# Whole-cell proteome of human HEK293 cells (1 to 286 of 5164)

Whole-cell lysates of unmodified human embryonic kidney 293 cells, which carry no inducible transgene, were digested and analysed by label-free mass spectrometry. They served as the reference for cells that overexpress the nonsense-mediated mRNA decay factor UPF3A.

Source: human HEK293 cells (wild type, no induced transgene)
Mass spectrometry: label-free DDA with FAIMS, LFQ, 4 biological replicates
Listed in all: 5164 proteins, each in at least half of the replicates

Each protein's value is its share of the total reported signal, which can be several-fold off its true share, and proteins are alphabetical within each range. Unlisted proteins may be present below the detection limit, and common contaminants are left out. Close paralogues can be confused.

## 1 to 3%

| gene name | protein name |
| --- | --- |
| ENO1 | Alpha-enolase |
| H3C15 | Histone H3.2 |

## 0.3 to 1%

| gene name | name |
| --- | --- |
| ACTB/ACTG1 | Actin, cytoplasmic 1 |
| CHCHD3 | MICOS complex subunit MIC19 |
| CKB | Creatine kinase B-type |
| DPYSL5 | Dihydropyrimidinase-related protein 5 |
| EEF1A1/EEF1A1P5 | Elongation factor 1-alpha 1 |
| EEF2 | Elongation factor 2 |
| EIF5A | Eukaryotic translation initiation factor 5A-1 |
| GAPDH | Glyceraldehyde-3-phosphate dehydrogenase |
| H1-4 | Histone H1.4 |
| H2AC6 | Histone H2A type 1-C |
| H2BC21/H2BC11/H2BC3/… | Histone H2B type 2-E |
| H4C1 | Histone H4 |
| HNRNPA1 | Heterogeneous nuclear ribonucleoprotein A1 |
| HNRNPA2B1 | Heterogeneous nuclear ribonucleoproteins A2/B1 |
| HSP90AA1 | Heat shock protein HSP 90-alpha |
| HSP90AB1 | Heat shock protein HSP 90-beta |
| HSPA1B/HSPA1A | Heat shock 70 kDa protein 1B |
| HSPA8 | Heat shock cognate 71 kDa protein |
| HSPD1 | 60 kDa heat shock protein, mitochondrial |
| KRT8 | Keratin, type II cytoskeletal 8 |
| LDHB | L-lactate dehydrogenase B chain |
| NPM1 | Nucleophosmin |
| PKM | Pyruvate kinase PKM |
| RPS27A/UBB/UBC | Ubiquitin-ribosomal protein eS31 fusion protein |
| TPI1 | Triosephosphate isomerase |
| TUBA1B/TUBA4A | Tubulin alpha-1B chain |
| TUBB4B | Tubulin beta-4B chain |
| YWHAE | 14-3-3 protein epsilon |

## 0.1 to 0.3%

| gene name | name |
| --- | --- |
| ACTN4 | Alpha-actinin-4 |
| AHCY | Adenosylhomocysteinase |
| AKR1B1 | Aldo-keto reductase family 1 member B1 |
| ALDOA | Fructose-bisphosphate aldolase A |
| ANP32A | Acidic leucine-rich nuclear phosphoprotein 32 family member A |
| ATP5F1A | ATP synthase F(1) complex subunit alpha, mitochondrial |
| ATP5F1B | ATP synthase F(1) complex subunit beta, mitochondrial |
| C1QBP | Complement component 1 Q subcomponent-binding protein, mitochondrial |
| CACYBP | Calcyclin-binding protein |
| CALR | Calreticulin |
| CANX | Calnexin |
| CAP1 | Adenylyl cyclase-associated protein 1 |
| CCT2 | T-complex protein 1 subunit beta |
| CCT3 | T-complex protein 1 subunit gamma |
| CCT4 | T-complex protein 1 subunit delta |
| CCT5 | T-complex protein 1 subunit epsilon |
| CCT6A | T-complex protein 1 subunit zeta |
| CCT7 | T-complex protein 1 subunit eta |
| CCT8 | T-complex protein 1 subunit theta |
| CDC42 | Cell division control protein 42 homolog |
| CDC42BPA | Serine/threonine-protein kinase MRCK alpha |
| CFL1 | Cofilin-1 |
| CRABP2 | Cellular retinoic acid-binding protein 2 |
| CSE1L | Exportin-2 |
| DARS1 | Aspartate--tRNA ligase, cytoplasmic |
| DDX21 | Nucleolar RNA helicase 2 |
| DDX5 | Probable ATP-dependent RNA helicase DDX5 |
| DHX9 | ATP-dependent RNA helicase A |
| EEF1D | Elongation factor 1-delta |
| EEF1G | Elongation factor 1-gamma |
| EIF4A1 | Eukaryotic initiation factor 4A-I |
| EZR | Ezrin |
| FASN | Fatty acid synthase |
| FAU | Ubiquitin-like FUBI-ribosomal protein eS30 fusion protein |
| FKBP4 | Peptidyl-prolyl cis-trans isomerase FKBP4 |
| FUS | RNA-binding protein FUS |
| GOT2 | Aspartate aminotransferase, mitochondrial |
| GPI | Glucose-6-phosphate isomerase |
| H2AX | Histone H2AX |
| H2AZ2/H2AZ1 | Histone H2A.V |
| H2BC4/H2BC12/H2BC14/… | Histone H2B type 1-C/E/F/G/I |
| HDGF | Hepatoma-derived growth factor |
| HMGB1/HMGB1P1 | High mobility group protein B1 |
| HMGB2 | High mobility group protein B2 |
| HNRNPA3 | Heterogeneous nuclear ribonucleoprotein A3 |
| HNRNPAB | Heterogeneous nuclear ribonucleoprotein A/B |
| HNRNPC/HNRNPCL4/HNRNPCL1/… | Heterogeneous nuclear ribonucleoproteins C1/C2 |
| HNRNPD | Heterogeneous nuclear ribonucleoprotein D0 |
| HNRNPH1 | Heterogeneous nuclear ribonucleoprotein H |
| HNRNPK | Heterogeneous nuclear ribonucleoprotein K |
| HNRNPM | Heterogeneous nuclear ribonucleoprotein M |
| HNRNPU | Heterogeneous nuclear ribonucleoprotein U |
| HSP90B1 | Endoplasmin |
| HSPA9 | Stress-70 protein, mitochondrial |
| ILF2 | Interleukin enhancer-binding factor 2 |
| ILF3 | Interleukin enhancer-binding factor 3 |
| KPNB1 | Importin subunit beta-1 |
| LDHA | L-lactate dehydrogenase A chain |
| MAGOHB | Protein mago nashi homolog 2 |
| MDH2 | Malate dehydrogenase, mitochondrial |
| MTHFD1 | C-1-tetrahydrofolate synthase, cytoplasmic |
| NACA | Nascent polypeptide-associated complex subunit alpha, muscle-specific form |
| NAP1L1 | Nucleosome assembly protein 1-like 1 |
| NCL | Nucleolin |
| NME1 | Nucleoside diphosphate kinase A |
| NME2 | Nucleoside diphosphate kinase B |
| NONO | Non-POU domain-containing octamer-binding protein |
| NUDC | Nuclear migration protein nudC |
| OAT | Ornithine aminotransferase, mitochondrial |
| PA2G4 | Proliferation-associated protein 2G4 |
| PABPC1/PABPC3 | Polyadenylate-binding protein 1 |
| PARP1 | Poly [ADP-ribose] polymerase 1 |
| PCBP2 | Poly(rC)-binding protein 2 |
| PCNA | Proliferating cell nuclear antigen |
| PEBP1 | Phosphatidylethanolamine-binding protein 1 |
| PFN1 | Profilin-1 |
| PGAM1 | Phosphoglycerate mutase 1 |
| PGK1 | Phosphoglycerate kinase 1 |
| PHB2 | Prohibitin-2 |
| PPA1 | Inorganic pyrophosphatase |
| PPIA | Peptidyl-prolyl cis-trans isomerase A |
| PPIB | Peptidyl-prolyl cis-trans isomerase B |
| PPP2R1A | Serine/threonine-protein phosphatase 2A 65 kDa regulatory subunit A alpha isoform |
| PRDX1 | Peroxiredoxin-1 |
| PRDX2 | Peroxiredoxin-2 |
| PRDX3 | Thioredoxin-dependent peroxide reductase, mitochondrial |
| PRDX6 | Peroxiredoxin-6 |
| PREP | Prolyl endopeptidase |
| PRPS1 | Ribose-phosphate pyrophosphokinase 1 |
| PSMA5 | Proteasome subunit alpha type-5 |
| PTBP1 | Polypyrimidine tract-binding protein 1 |
| PTGES3 | Prostaglandin E synthase 3 |
| PTMA | Prothymosin alpha |
| RACK1 | Small ribosomal subunit protein RACK1 |
| RAN | GTP-binding nuclear protein Ran |
| RANBP1 | Ran-specific GTPase-activating protein |
| RBMX | RNA-binding motif protein, X chromosome |
| RPL10A | Large ribosomal subunit protein uL1 |
| RPL11 | Large ribosomal subunit protein uL5 |
| RPL12 | Large ribosomal subunit protein uL11 |
| RPL13 | Large ribosomal subunit protein eL13 |
| RPL14 | Large ribosomal subunit protein eL14 |
| RPL17 | Large ribosomal subunit protein uL22 |
| RPL19 | Large ribosomal subunit protein eL19 |
| RPL21 | Large ribosomal subunit protein eL21 |
| RPL22 | Large ribosomal subunit protein eL22 |
| RPL23A | Large ribosomal subunit protein uL23 |
| RPL24 | Large ribosomal subunit protein eL24 |
| RPL26 | Large ribosomal subunit protein uL24 |
| RPL27 | Large ribosomal subunit protein eL27 |
| RPL27A | Large ribosomal subunit protein uL15 |
| RPL28 | Large ribosomal subunit protein eL28 |
| RPL3 | Large ribosomal subunit protein uL3 |
| RPL30 | Large ribosomal subunit protein eL30 |
| RPL31 | Large ribosomal subunit protein eL31 |
| RPL35 | Large ribosomal subunit protein uL29 |
| RPL36 | Large ribosomal subunit protein eL36 |
| RPL36AL | Ribosomal protein eL42-like |
| RPL4 | Large ribosomal subunit protein uL4 |
| RPL5 | Large ribosomal subunit protein uL18 |
| RPL6 | Large ribosomal subunit protein eL6 |
| RPL7 | Large ribosomal subunit protein uL30 |
| RPL7A | Large ribosomal subunit protein eL8 |
| RPL8 | Large ribosomal subunit protein uL2 |
| RPLP0/RPLP0P6 | Large ribosomal subunit protein uL10 |
| RPS11 | Small ribosomal subunit protein uS17 |
| RPS13 | Small ribosomal subunit protein uS15 |
| RPS14 | Small ribosomal subunit protein uS11 |
| RPS15A | Small ribosomal subunit protein uS8 |
| RPS16 | Small ribosomal subunit protein uS9 |
| RPS18 | Small ribosomal subunit protein uS13 |
| RPS19 | Small ribosomal subunit protein eS19 |
| RPS2 | Small ribosomal subunit protein uS5 |
| RPS20 | Small ribosomal subunit protein uS10 |
| RPS23 | Small ribosomal subunit protein uS12 |
| RPS25 | Small ribosomal subunit protein eS25 |
| RPS3 | Small ribosomal subunit protein uS3 |
| RPS3A | Small ribosomal subunit protein eS1 |
| RPS4X | Small ribosomal subunit protein eS4, X isoform |
| RPS5 | Small ribosomal subunit protein uS7 |
| RPS6 | Small ribosomal subunit protein eS6 |
| RPS7 | Small ribosomal subunit protein eS7 |
| RPS8 | Small ribosomal subunit protein eS8 |
| RPS9 | Small ribosomal subunit protein uS4 |
| SERBP1 | SERPINE1 mRNA-binding protein 1 |
| SET | Protein SET |
| SFN | 14-3-3 protein sigma |
| SFPQ | Splicing factor, proline- and glutamine-rich |
| SLC25A6 | ADP/ATP translocase 3 |
| SRSF2 | Serine/arginine-rich splicing factor 2 |
| SRSF7 | Serine/arginine-rich splicing factor 7 |
| SSB | Lupus La protein |
| STIP1 | Stress-induced-phosphoprotein 1 |
| TAF15 | TATA-binding protein-associated factor 2N |
| TKT | Transketolase |
| TPM4 | Tropomyosin alpha-4 chain |
| TPT1 | Translationally-controlled tumor protein |
| TUBB | Tubulin beta chain |
| U2AF2 | Splicing factor U2AF 65 kDa subunit |
| UCHL1 | Ubiquitin carboxyl-terminal hydrolase isozyme L1 |
| VDAC1 | Non-selective voltage-gated ion channel VDAC1 |
| VDAC2 | Non-selective voltage-gated ion channel VDAC2 |
| VIM | Vimentin |
| YWHAB | 14-3-3 protein beta/alpha |
| YWHAZ | 14-3-3 protein zeta/delta |

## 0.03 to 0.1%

| symbol | description |
| --- | --- |
| ABLIM1 | Actin-binding LIM protein 1 |
| ACLY | ATP-citrate synthase |
| ANXA2/ANXA2P2 | Annexin A2 |
| BSG | Basigin |
| CDK1 | Cyclin-dependent kinase 1 |
| CLTC | Clathrin heavy chain 1 |
| COPG2 | Coatomer subunit gamma-2 |
| CS | Citrate synthase, mitochondrial |
| DAZAP1 | DAZ-associated protein 1 |
| DBR1 | Lariat debranching enzyme |
| DCTN2 | Dynactin subunit 2 |
| DDX39B | Spliceosome RNA helicase DDX39B |
| DEK | Protein DEK |
| DNM2 | Dynamin-2 |
| DPYSL2 | Dihydropyrimidinase-related protein 2 |
| EDC4 | Enhancer of mRNA-decapping protein 4 |
| EIF3A | Eukaryotic translation initiation factor 3 subunit A |
| EIF4G1 | Eukaryotic translation initiation factor 4 gamma 1 |
| FBL | rRNA 2'-O-methyltransferase fibrillarin |
| FDPS | Farnesyl pyrophosphate synthase |
| FKBP3 | Peptidyl-prolyl cis-trans isomerase FKBP3 |
| FUBP3 | Far upstream element-binding protein 3 |
| G3BP1 | Ras GTPase-activating protein-binding protein 1 |
| GANAB | Neutral alpha-glucosidase AB |
| GART | Trifunctional purine biosynthetic protein adenosine-3 |
| GDI2 | Rab GDP dissociation inhibitor beta |
| H3-3A | Histone H3.3 |
| HMGA1 | High mobility group protein HMG-I/HMG-Y |
| HNRNPA0 | Heterogeneous nuclear ribonucleoprotein A0 |
| HNRNPL | Heterogeneous nuclear ribonucleoprotein L |
| HNRNPR | Heterogeneous nuclear ribonucleoprotein R |
| HSPA5 | Endoplasmic reticulum chaperone BiP |
| IPO5 | Importin-5 |
| KHSRP | Far upstream element-binding protein 2 |
| KPNA2 | Importin subunit alpha-1 |
| LMNB1 | Lamin-B1 |
| LRRC59 | Leucine-rich repeat-containing protein 59 |
| MARCKS | Myristoylated alanine-rich C-kinase substrate |
| MCM4 | DNA replication licensing factor MCM4 |
| MYH9 | Myosin-9 |
| NUMA1 | Nuclear mitotic apparatus protein 1 |
| NUP98 | Nuclear pore complex protein Nup98-Nup96 |
| P4HB | Protein disulfide-isomerase |
| PABPC4 | Polyadenylate-binding protein 4 |
| PAICS | Bifunctional phosphoribosylaminoimidazole carboxylase/phosphoribosylaminoimidazole succinocarboxamide synthetase |
| PARK7 | Parkinson disease protein 7 |
| PCBP1 | Poly(rC)-binding protein 1 |
| PDIA3 | Protein disulfide-isomerase A3 |
| PDIA4 | Protein disulfide-isomerase A4 |
| PGD | 6-phosphogluconate dehydrogenase, decarboxylating |
| PHB1 | Prohibitin 1 |
| PHGDH | D-3-phosphoglycerate dehydrogenase |
| PIN1 | Peptidyl-prolyl cis-trans isomerase NIMA-interacting 1 |
| PSMA4 | Proteasome subunit alpha type-4 |
| RBBP7 | Histone-binding protein RBBP7 |
| RHOA | Transforming protein RhoA |
| RPL10 | Large ribosomal subunit protein uL16 |
| RPL13A | Large ribosomal subunit protein uL13 |
| RPL15 | Large ribosomal subunit protein eL15 |
| RPL18 | Large ribosomal subunit protein eL18 |
| RPL18A | Large ribosomal subunit protein eL20 |
| RPL23 | Large ribosomal subunit protein uL14 |
| RPL29 | Large ribosomal subunit protein eL29 |
| RPL32 | Large ribosomal subunit protein eL32 |
| RPL35A | Large ribosomal subunit protein eL33 |
| RPS10 | Small ribosomal subunit protein eS10 |
| RPS17 | Small ribosomal subunit protein eS17 |
| RPSA | Small ribosomal subunit protein uS2 |
| RSL1D1 | Ribosomal L1 domain-containing protein 1 |
| SHMT2 | Serine hydroxymethyltransferase, mitochondrial |
| SRSF3 | Serine/arginine-rich splicing factor 3 |
| ST13/ST13P5 | Hsc70-interacting protein |
| STMN1 | Stathmin |
| SUB1 | Activated RNA polymerase II transcriptional coactivator p15 |
| SUMO2 | Small ubiquitin-related modifier 2 |
| SYNCRIP | Heterogeneous nuclear ribonucleoprotein Q |
| TARS1 | Threonine--tRNA ligase 1, cytoplasmic |
| TBCB | Tubulin-folding cofactor B |
| TCP1 | T-complex protein 1 subunit alpha |
| TPR | Nucleoprotein TPR |
| TRIM28 | Transcription intermediary factor 1-beta |
| TUFM | Elongation factor Tu, mitochondrial |
| UBA1 | Ubiquitin-like modifier-activating enzyme 1 |
| UBE2V1/UBE2V2 | Ubiquitin-conjugating enzyme E2 variant 1 |
| UQCRC1 | Cytochrome b-c1 complex subunit 1, mitochondrial |
| VCP | Transitional endoplasmic reticulum ATPase |
| XRCC5 | X-ray repair cross-complementing protein 5 |
| XRCC6 | X-ray repair cross-complementing protein 6 |
| YBX1 | Y-box-binding protein 1 |
| YWHAG | 14-3-3 protein gamma |
| YWHAQ | 14-3-3 protein theta |

Histones, glycolytic enzymes such as enolase, pyruvate kinase and GAPDH, translation elongation factors, cytoskeletal actin and tubulin, and chaperones of the HSP70 and HSP90 families lead the list, as expected for a rapidly dividing cultured line. Creatine kinase B and DPYSL5 rank fairly high, which fits the partly neuronal character of HEK293 cells.